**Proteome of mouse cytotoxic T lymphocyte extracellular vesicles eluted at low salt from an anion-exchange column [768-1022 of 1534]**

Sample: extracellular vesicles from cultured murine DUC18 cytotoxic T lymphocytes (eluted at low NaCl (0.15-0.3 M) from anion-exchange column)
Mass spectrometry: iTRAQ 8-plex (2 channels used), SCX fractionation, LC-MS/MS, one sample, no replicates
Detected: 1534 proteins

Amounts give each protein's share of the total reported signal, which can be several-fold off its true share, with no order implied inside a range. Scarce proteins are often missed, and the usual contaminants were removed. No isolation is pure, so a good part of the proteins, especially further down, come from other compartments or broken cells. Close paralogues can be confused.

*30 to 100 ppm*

| gene name | annotated in |
| --- | --- |
| Abce1 | cytoplasm and mitochondrion |
| Abcf2 |  |
| Acaca | cytoplasm and cytosol |
| Adam17 | cell membrane and secreted |
| Adcy7 | membrane |
| Adsl |  |
| Ahsa1 | cytoplasm and cytosol |
| Akr1a1 | cytoplasm and cytosol |
| Akr1c21 | cytoplasm |
| Aldoc |  |
| Arcn1 | cytoplasm and Golgi |
| Arhgef39 | cell membrane |
| Atp1a4 | cell membrane |
| B4gat1 | Golgi |
| Bgn | secreted and extracellular space |
| Bst1 | cell membrane |
| Bub3 | nucleus and chromosome |
| Bzw2 | cytoplasm |
| Cacna2d1 | membrane and cell membrane |
| Canx | endoplasmic reticulum and mitochondrion |
| Capn2 | cytoplasm and cell membrane |
| Cbx3 | nucleus |
| Cc2d1a | cytoplasm and nucleus |
| Ccr5 | cell membrane |
| Cd19 | cell membrane and membrane raft |
| Cd69 | cell membrane |
| Cd79b | cell membrane |
| Cd86 | cell membrane |
| Cdca3 | cytoplasm and cytosol |
| Cdk1 | nucleus and cytoplasm |
| Cdk2 | cytoplasm and cytoskeleton |
| Cdv3 | cytoplasm |
| Cfb | secreted and cell surface |
| Chmp2b | cytoplasm and cytosol |
| Clasp1 | cytoplasm and cytoskeleton |
| Clint1 | cytoplasm and perinuclear region |
| Cmpk1 | nucleus and cytoplasm |
| Cnn2 |  |
| Col1a1 | secreted and extracellular space |
| Copb1 | cytoplasm and Golgi |
| Coro7 | Golgi and cytoplasmic vesicle |
| Cs | mitochondrion |
| Csde1 | cytoplasm and stress granule |
| Cse1l | cytoplasm and nucleus |
| Cul3 | nucleus and Golgi |
| Ddx1 | nucleus and cytoplasm |
| Ddx17 | nucleus and nucleolus |
| Ddx19a | cytoplasm and nucleus |
| Dis3 | cytoplasm and nucleus |
| Dlg1 | cell membrane and basolateral cell membrane |
| Dnaja2 | membrane |
| Dnajc7 | cytoplasm and nucleus |
| Dnm1l | cytoplasm and cytosol |
| Dync1li1 | cytoplasm and chromosome |
| Dynll1 | cytoplasm and cytoskeleton |
| Eef1e1 | cytoplasm and nucleus |
| Eif2s3x | cytoplasm and cytosol |
| Eif3e | cytoplasm and nucleus |
| Eif4g1 | cytoplasm and nucleus |
| Eif4h | cytoplasm and perinuclear region |
| Elob | nucleus |
| Eno3 | cytoplasm |
| Esyt1 | endoplasmic reticulum and cell membrane |
| Eva1b | membrane |
| Fam107b |  |
| Fat4 | membrane |
| Fcer1g | cell membrane |
| Fdps | cytoplasm |
| Fkbp4 | cytoplasm and cytosol |
| G3bp1 | cytoplasm and cytosol |
| Gar1 | nucleus and nucleolus |
| Gars1 | cytoplasm and mitochondrion |
| Gbp2 | cytoplasmic vesicle membrane and Golgi |
| Gng12 | cell membrane |
| Gnl3 | nucleus and nucleolus |
| Gp1bb | membrane |
| Gpr183 | cell membrane |
| Gpx1 | cytoplasm and mitochondrion |
| Grhpr |  |
| Gspt1 |  |
| Gsto1 | cytoplasm and cytosol |
| Gzmc | cytolytic granule |
| H1-1 | nucleus and chromosome |
| H2bc26 | nucleus and chromosome |
| Hars1 | cytoplasm |
| Hdac2 | nucleus and cytoplasm |
| Hgd |  |
| Hk2 | mitochondrion and cytoplasm |
| Hnrnpab | nucleus and cytoplasm |
| Hnrnpc | nucleus |
| Hnrnph2 | nucleus and nucleoplasm |
| Hycc1 | cytoplasm and cytosol |
| Hyou1 | endoplasmic reticulum |
| Icam2 | membrane and cell projection |
| Idi1 | peroxisome |
| Il17ra | cell membrane |
| Il2rb | cell membrane and cell surface |
| Irgm1 | Golgi and cell membrane |
| Isyna1 | cytoplasm |
| Itga3 | cell membrane and cell projection |
| Khsrp | nucleus and cytoplasm |
| Lama2 | secreted and extracellular space |
| Lamc1 | secreted and extracellular space |
| Lamp1 | lysosome and endosome membrane |
| Lars1 | cytoplasm |
| Lims1 | cell junction and focal adhesion |
| Lin7a | cell membrane and basolateral cell membrane |
| Lman2 | Golgi |
| Luc7l2 | nucleus and nucleoplasm |
| Lyn | cell membrane and nucleus |
| Mapkapk2 | cytoplasm and nucleus |
| Mapre2 | cytoplasm and cytoskeleton |
| Marcks | cell membrane and cytoplasm |
| Mbnl1 | nucleus and cytoplasm |
| Mcm4 | nucleus and chromosome |
| Mdh2 | mitochondrion |
| Me2 | mitochondrion |
| Mob1b | cytoplasm and nucleus |
| Mpp1 | cell membrane and cell projection |
| Mtmr6 | cytoplasm and endoplasmic reticulum |
| Mtss1 | cytoplasm and cytoskeleton |
| Mvb12b | endosome and late endosome membrane |
| Myh3 | cytoplasm and myofibril |
| Nars1 | cytoplasm |
| Nck1 | cytoplasm and endoplasmic reticulum |
| Nedd8 | nucleus |
| Nedd9 | cytoplasm and cell cortex |
| Nf2 | cell membrane and cell projection |
| Nfkb2 | nucleus and cytoplasm |
| Nolc1 | nucleus and nucleolus |
| Nop58 | nucleus and nucleolus |
| Npepps | cytoplasm and cytosol |
| Nsun2 | nucleus and nucleolus |
| Nucb1 | Golgi and cytoplasm |
| Ogt | cytoplasm and nucleus |
| Ola1 | cytoplasm and nucleus |
| Olfml3 | secreted |
| Ostf1 | cytoplasm |
| Otub1 | cytoplasm |
| Oxsr1 | cytoplasm |
| P0C913 |  |
| Pag1 | cell membrane |
| Parvg | cell junction and focal adhesion |
| Pcmt1 | cytoplasm and cytosol |
| Pcyt2 |  |
| Pdcd1 | cell membrane |
| Pebp1 | cytoplasm |
| Pes1 | nucleus and nucleolus |
| Pip4k2a | cell membrane and nucleus |
| Pkn1 | cytoplasm and nucleus |
| Polb | nucleus and cytoplasm |
| Polr2b | nucleus |
| Ppid | cytoplasm and nucleus |
| Ppp1cb | cytoplasm and nucleus |
| Ppp2r2a |  |
| Prep | cytoplasm |
| Prg4 | secreted |
| Prkcq | cytoplasm and cell membrane |
| Prmt5 | cytoplasm and nucleus |
| Prpf19 | nucleus and nucleoplasm |
| Psma3 | cytoplasm and nucleus |
| Psma5 | cytoplasm and nucleus |
| Psma6 | cytoplasm and nucleus |
| Psmb4 | cytoplasm and nucleus |
| Psmd12 |  |
| Psmd14 |  |
| Psmd3 |  |
| Psmd7 |  |
| Pum3 | nucleus and nucleolus |
| Pygl | cytoplasm and cytosol |
| Rab14 | recycling endosome and early endosome membrane |
| Rab21 | endoplasmic reticulum and Golgi |
| Rab5b | cell membrane and early endosome membrane |
| Ralb | cell membrane and midbody |
| Rasa2 | cell membrane |
| Rbbp7 | nucleus |
| Rbm25 | nucleus and cytoplasm |
| Rcc2 | nucleus and nucleolus |
| Rgn | cytoplasm |
| Rgs19 | membrane |
| Rnpep | secreted |
| Rock1 | cytoplasm and cytoskeleton |
| Rpa1 | nucleus and pml body |
| Rpl22 | cytoplasm |
| Rpl23a | cytoplasm and nucleus |
| Rpl29 | cytoplasm |
| Rpl35 | cytoplasm |
| Rpl9 | cytoplasm |
| Rplp2 |  |
| Rps15a | cytoplasm and nucleus |
| Rps17 | cytoplasm and nucleus |
| Rps25 | cytoplasm |
| Rps27 | cytoplasm and nucleus |
| Rras | cell membrane |
| Rrp12 | nucleus and nucleolus |
| S100a9 | secreted and cytoplasm |
| Samhd1 | nucleus and chromosome |
| Sar1a | endoplasmic reticulum and Golgi |
| Sbf1 | cytoplasm and perinuclear region |
| Scrib | cell membrane and cell junction |
| Sdf4 | Golgi |
| Septin11 | cytoplasm and cytoskeleton |
| Septin2 | cytoplasm and cytoskeleton |
| Serbp1 | cytoplasm and nucleus |
| Serpinb1a | secreted and cytoplasm |
| Sfpq | nucleus and cytoplasm |
| Sh2d3c | cytoplasm and cell membrane |
| Sh3bp1 | cell projection and cell junction |
| Slc1a4 | membrane and melanosome |
| Slc39a14 | cell membrane and apical cell membrane |
| Slc7a5 | apical cell membrane and cell membrane |
| Slk | cytoplasm |
| Smc1a | nucleus and chromosome |
| Smpdl3b | secreted and cell membrane |
| Snf8 | cytoplasm and endosome membrane |
| Snrpd2 | cytoplasm and cytosol |
| Snrpd3 | cytoplasm and cytosol |
| Snx2 | early endosome membrane and cell projection |
| Snx5 | endosome and early endosome |
| Snx9 | cytoplasmic vesicle membrane and cell membrane |
| Sppl2a | late endosome membrane and lysosome |
| Srrt | nucleus and nucleoplasm |
| Srsf1 | cytoplasm and nucleus |
| Srsf3 | nucleus and cytoplasm |
| Srsf4 | nucleus |
| Srsf5 | nucleus |
| Srsf6 | nucleus |
| St13 | cytoplasm |
| St14 | membrane |
| Stat6 | cytoplasm and nucleus |
| Stk39 | cytoplasm and nucleus |
| Strap | cytoplasm and nucleus |
| Tars1 | cytoplasm |
| Tbxa2r | cell membrane |
| Tgfb1 | secreted and extracellular space |
| Tgtp2 | cytoplasm and endoplasmic reticulum |
| Thbs4 | endoplasmic reticulum and sarcoplasmic reticulum |
| Tln2 | cytoplasm and cell junction |
| Tmod3 | cytoplasm and cytoskeleton |
| Tnfaip8l2 | cytoplasm and nucleus |
| Trim28 | nucleus |
| Trpv2 | cell membrane and cytoplasm |
| Ttk |  |
| Tubb1 | cytoplasm and cytoskeleton |
| Twf2 | cytoplasm and cytoskeleton |
| Txnip | cytoplasm |
| Txnl1 | cytoplasm and nucleus |
| Uba2 | cytoplasm and nucleus |
| Ube2k | cytoplasm |
| Uevld |  |
| Upf1 | cytoplasm and p-body |
| Vamp3 | early endosome membrane and recycling endosome membrane |
| Vps35 | cytoplasm and membrane |
| Wwp2 | nucleus |
| Ykt6 | cytoplasm and cytosol |